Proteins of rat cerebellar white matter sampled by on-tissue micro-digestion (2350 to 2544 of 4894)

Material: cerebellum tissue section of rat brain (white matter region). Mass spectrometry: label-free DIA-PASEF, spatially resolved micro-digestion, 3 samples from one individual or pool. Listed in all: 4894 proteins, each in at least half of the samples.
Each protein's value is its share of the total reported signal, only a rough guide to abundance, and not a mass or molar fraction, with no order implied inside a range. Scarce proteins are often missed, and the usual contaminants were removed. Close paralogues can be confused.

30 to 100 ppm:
gene	description
Abcf1	ATP-binding cassette sub-family F member 1
Acbd6	Acyl-CoA-binding domain-containing protein 6
Acot8	Acyl-coenzyme A thioesterase 8
Actn1	Alpha-actinin-1
Adcy1	adenylate cyclase
Agap1	ArfGAP with GTPase domain, ankyrin repeat and PH domain 1
Akt1s1	AKT1 substrate 1
Amacr	Alpha-methylacyl-CoA racemase
Ank3	
Apip	Methylthioribulose-1-phosphate dehydratase
Arhgap23	Rho GTPase activating protein 23
Arhgef11	Rho guanine nucleotide exchange factor 11
Atg7	Ubiquitin-like modifier-activating enzyme ATG7
Atxn10	Ataxin-10
Cars1	Cysteine--tRNA ligase, cytoplasmic
Cc2d1b	Coiled-coil and C2 domain-containing protein 1B
Cdc42bpb	Serine/threonine-protein kinase MRCK beta
Cdh13	Cadherin-13
Chl1	Neural cell adhesion molecule L1-like protein
Chmp3	Charged multivesicular body protein 3
Chmp7	Charged multivesicular body protein 7
Clcn2	Chloride channel protein 2
Clpx	ATP-dependent clpX-like chaperone, mitochondrial
Cmbl	Carboxymethylenebutenolidase homolog
Cog1	Conserved oligomeric Golgi complex subunit 1
Col14a1	Collagen alpha-1(XIV) chain
Col6a1	Collagen alpha-1(VI) chain
Copz1	Coatomer subunit zeta
Cpq	Carboxypeptidase Q
Cript	Cysteine-rich PDZ-binding protein
Csnk2b	Casein kinase II subunit beta
Cyth3	Cytohesin-3
Dennd10	DENN domain containing 10
Denr	Density-regulated protein
Dgkh	Diacylglycerol kinase
Dhrs7b	Dehydrogenase/reductase SDR family member 7B
Dis3l2	DIS3-like exonuclease 2
Dlg3	Disks large homolog 3
Dlst	Dihydrolipoyllysine-residue succinyltransferase component of 2-oxoglutarate dehydrogenase complex, mitochondrial
Dnajb1	DnaJ (Hsp40) homolog, subfamily B, member 1 (Predicted), isoform CRA_b
Eif4e	Eukaryotic translation initiation factor 4E
Fam120c	Family with sequence similarity 120 member C
Fam131b	Protein FAM131B
Fam91a1	Fam91a1 protein
Fetub	Fetuin-B
Flna	Filamin, alpha (Predicted), isoform CRA_a
Fyttd1	UAP56-interacting factor
Golga7b	Similar to golgi autoantigen, golgin subfamily a, 7
Gorasp2	Golgi reassembly-stacking protein 2
Gphn	Gephyrin
Gucy1a2	Guanylate cyclase soluble subunit alpha-2
Hebp1	Heme-binding protein 1
Hectd4	HECT domain E3 ubiquitin protein ligase 4
Homer1	Homer protein homolog 1
Htt	Huntingtin
Inf2	Inverted formin-2
Inpp5f	Inositol polyphosphate-5-phosphatase F
Itprid2	ITPR interacting domain containing 2
Katnal1	Katanin p60 ATPase-containing subunit A-like 1
Kctd16	
Kif3c	Kinesin-like protein KIF3C
Lrrfip2	Leucine-rich repeat flightless-interacting protein 2
Lsm12	LSM12 homolog
Macrod2	Mono-ADP ribosylhydrolase 2
Mast1	Microtubule-associated serine/threonine-protein kinase 1
Mob1a	MOB kinase activator 1A
Mob2	MOB kinase activator 2
Mrps23	Small ribosomal subunit protein mS23
Mvb12b	Multivesicular body subunit 12B
Nomo1	Nodal modulator 1
Nop58	Nucleolar protein 58
Nrbp2	Nuclear receptor-binding protein 2
Paox	Polyamine oxidase
Pdcd6	Programmed cell death protein 6
Pde12	2',5'-phosphodiesterase 12
Pdlim5	PDZ and LIM domain protein 5
Pdpk1	3-phosphoinositide-dependent protein kinase 1
Pepd	Xaa-Pro dipeptidase
Pgm2	Pgm2 protein
Phkb	Phosphorylase b kinase regulatory subunit
Ppp3cc	Serine/threonine-protein phosphatase
Ppp4r4	Serine/threonine-protein phosphatase 4 regulatory subunit 4
Prps1	Ribose-phosphate pyrophosphokinase 1
Prxl2b	Prostamide/prostaglandin F synthase
Ptprs	Receptor-type tyrosine-protein phosphatase S
Q7M079	Calcium-binding protein 4
Rabep2	Rab GTPase-binding effector protein 2
Raly	RALY heterogeneous nuclear ribonucleoprotein
Rbm3	RNA-binding protein 3
Rpl22	Large ribosomal subunit protein eL22
Rps18	Small ribosomal subunit protein uS13
Rragc	Ras-related GTP-binding protein
Sf3a1	Splicing factor 3A subunit 1
Shisa6	Shisa family member 6
Slc4a10	Sodium-driven chloride bicarbonate exchanger
Slc7a11	Solute carrier family 7 member 11
Snw1	SNW domain-containing protein 1
Sord	Sorbitol dehydrogenase
Srgap2	SLIT-ROBO Rho GTPase-activating protein 2
Srr	Serine racemase
Strn3	Striatin-3
Stx8	Syntaxin-8
Syt7	Synaptotagmin-7
Tars2	Threonine--tRNA ligase, mitochondrial
Tbce	Tubulin-specific chaperone E
Tial1	Tia1 cytotoxic granule-associated RNA binding protein-like 1
Tle5	TLE family member 5
Tmem38a	Trimeric intracellular cation channel type A
Tmx3	protein disulfide-isomerase
Tns3	Tensin 3
Tomm22	Mitochondrial import receptor subunit TOM22 homolog
Trnt1	CCA tRNA nucleotidyltransferase 1, mitochondrial
Trpm3	Transient receptor potential cation channel subfamily M member 3
Ttll12	
Txn2	Thioredoxin, mitochondrial
Ube4a	Ubiquitin conjugation factor E4 A
Ubxn6	UBX domain protein 6
Usp7	Ubiquitin carboxyl-terminal hydrolase 7
Vps51	Vacuolar protein sorting-associated protein 51 homolog
Wasl	Actin nucleation-promoting factor WASL
Wipf1	WAS/WASL-interacting protein family member 1

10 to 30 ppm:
gene	protein
Abcb9	ABC-type oligopeptide transporter ABCB9
Acot1	Acyl-coenzyme A thioesterase 1
Actl6b	Actin-like protein 6B
Apbb1	Amyloid beta precursor protein binding family B member 1
Arfgap3	ADP-ribosylation factor GTPase-activating protein 3
Arl15	ADP-ribosylation factor like GTPase 15
Armc6	Armadillo repeat containing 6
Atl1	Atlastin-1
Cacng8	Voltage-dependent calcium channel gamma-8 subunit
Cbx3	Chromobox homolog 3 (HP1 gamma homolog, Drosophila)
Cd81	CD81 antigen
Cdh15	Cadherin-15
Cds1	Phosphatidate cytidylyltransferase 1
Chkb	Choline/ethanolamine kinase
Clint1	Clathrin interactor 1
Coq5	2-methoxy-6-polyprenyl-1,4-benzoquinol methylase, mitochondrial
Ctdp1	RNA polymerase II subunit A C-terminal domain phosphatase
Ddhd1	DDHD domain containing 1
Diras1	RCG29222
Edf1	Endothelial differentiation-related factor 1
Ehd2	EH domain-containing protein 2
Eif2b3	Translation initiation factor eIF2B subunit gamma
Eif3f	Eukaryotic translation initiation factor 3 subunit F
Elp1	Elongator complex protein 1
Ergic1	Endoplasmic reticulum-Golgi intermediate compartment protein
Ero1a	ERO1-like protein alpha
Fnta	Protein farnesyltransferase/geranylgeranyltransferase type-1 subunit alpha
Gatad2b	GATA zinc finger domain containing 2B
Gatm	Glycine amidinotransferase, mitochondrial
Gcn1	Stalled ribosome sensor GCN1
Gnpda1	Glucosamine-6-phosphate isomerase
Gria1	Glutamate receptor 1
Hbs1l	HBS1-like protein
Il1rap	Interleukin-1 receptor accessory protein
Ilvbl	2-hydroxyacyl-CoA lyase 2
Jpt2	Jupiter microtubule associated homolog 2
Katnb1	Katanin p80 WD40 repeat-containing subunit B1
Lamtor3	Ragulator complex protein LAMTOR3
Mccc2	Methylcrotonoyl-CoA carboxylase beta chain, mitochondrial
Mecr	Enoyl-[acyl-carrier-protein] reductase, mitochondrial
Miga2	Mitoguardin 2
Mocs3	Adenylyltransferase and sulfurtransferase MOCS3
Mpp7	MAGUK p55 subfamily member 7
Mrps27	Small ribosomal subunit protein mS27
Mtres1	Mitochondrial transcription rescue factor 1
Myo1c	Unconventional myosin-Ic
Nae1	NEDD8-activating enzyme E1 regulatory subunit
Nfib	Nuclear factor 1
Nras	GTPase NRas
Pdxdc1	Pyridoxal-dependent decarboxylase domain-containing protein 1
Pdzd8	PDZ domain-containing protein 8
Pnkd	RCG23920, isoform CRA_b
Pnpla8	Calcium-independent phospholipase A2-gamma
Prkcd	Protein kinase C delta type
Rapgef4	Rap guanine nucleotide exchange factor 4
Rimoc1	RAB7A interacting MON1-CCZ1 complex subunit 1
Slc25a46	Mitochondrial outer membrane protein SLC25A46
Smu1	WD40 repeat-containing protein SMU1
Snf8	Vacuolar-sorting protein SNF8
Srsf10	Serine and arginine rich splicing factor 10
Supv3l1	ATP-dependent RNA helicase SUPV3L1, mitochondrial
Tbc1d4	TBC1 domain family, member 4
Them6	Protein THEM6
Timm17b	Translocase of inner mitochondrial membrane 17b
Tmem205	Transmembrane protein 205
Tnpo3	Transportin-3
Tomm40	Mitochondrial import receptor subunit TOM40 homolog
Trappc1	Trafficking protein particle complex subunit 1
Trappc11	Trafficking protein particle complex subunit 11
Ubap2	Ubiquitin-associated protein 2
Upf1	Regulator of nonsense transcripts 1
Utrn	Utrophin
Vbp1	Prefoldin subunit 3
Xrcc5	X-ray repair cross-complementing protein 5